# Canis lupus SLC25A4, Solute carrier family 25 member 4

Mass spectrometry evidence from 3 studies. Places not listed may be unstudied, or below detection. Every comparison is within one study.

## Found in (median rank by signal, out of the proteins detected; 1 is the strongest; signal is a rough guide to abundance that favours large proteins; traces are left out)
- endothelial colony-forming cells; #1000 of 7200 (1 study)

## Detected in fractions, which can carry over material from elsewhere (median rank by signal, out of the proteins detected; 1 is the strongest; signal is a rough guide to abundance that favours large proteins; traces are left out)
- distal colon, mucus; #170 of 3600 (1 study)
- jejunum, mucus; #230 of 3500 (1 study)
- ileum, mucus; #230 of 3100 (1 study)
- cecum, mucus; #230 of 2700 (1 study)
- duodenum, mucus; #250 of 3300 (1 study)
- proximal colon, mucus; #280 of 3200 (1 study)

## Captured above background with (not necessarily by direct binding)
- claudin 1 pull-down vs GFP alone, in anti-GFP pull-downs from MDCK-C7 cells expressing tagged human claudins or GFP: 2.5× (n=4)
- claudin 10b pull-down vs GFP alone, in anti-GFP pull-downs from MDCK-C7 cells expressing tagged human claudins or GFP: 16× (n=4)
- claudin 14 pull-down vs GFP alone, in anti-GFP pull-downs from MDCK-C7 cells expressing tagged human claudins or GFP: quantified only in Claudin 14 (n=4)
- claudin 15 pull-down vs GFP alone, in anti-GFP pull-downs from MDCK-C7 cells expressing tagged human claudins or GFP: 2.2× (n=4)
- claudin 2 pull-down vs GFP alone, in anti-GFP pull-downs from MDCK-C7 cells expressing tagged human claudins or GFP: 2.6× (n=4)